== Zea mays LOC100282728, NAD(P)-linked oxidoreductase superfamily protein [B4FMP6] ==

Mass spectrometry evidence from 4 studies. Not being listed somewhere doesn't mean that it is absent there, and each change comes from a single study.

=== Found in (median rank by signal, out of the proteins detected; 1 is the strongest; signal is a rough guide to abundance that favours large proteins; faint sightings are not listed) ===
root  #520 of 2200 (1 study)
root (Zea mays with Herbaspirillum seropedicae)  #370 of 1000 (1 study)
leaf  #710 of 1500 (2 studies, 610 to 820)